# ABCB1 (ABC transporter B family member 1) in Arabidopsis thaliana

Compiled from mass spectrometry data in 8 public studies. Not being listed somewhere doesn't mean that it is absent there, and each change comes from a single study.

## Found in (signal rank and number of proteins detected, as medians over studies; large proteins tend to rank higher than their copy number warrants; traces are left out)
cell suspension culture | #2200 of 4800 (1 study)
root | #3100 of 6200 (4 studies, 2400 to 4400)
whole plant | #5300 of 10000 (1 study)

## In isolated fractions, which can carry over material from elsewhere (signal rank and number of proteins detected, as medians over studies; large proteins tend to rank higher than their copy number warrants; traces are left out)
root, plasma membrane | #610 of 4800 (1 study)

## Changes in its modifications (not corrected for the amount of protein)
K491 ubiquitination (K-ε-GG) (Q9ZR72): dexamethasone (10 µM, 6 h, VND7 induction) vs mock, in VND7-VP16-GR line [10-day-old Arabidopsis thaliana seedlings]: 1.7× lower (n=4)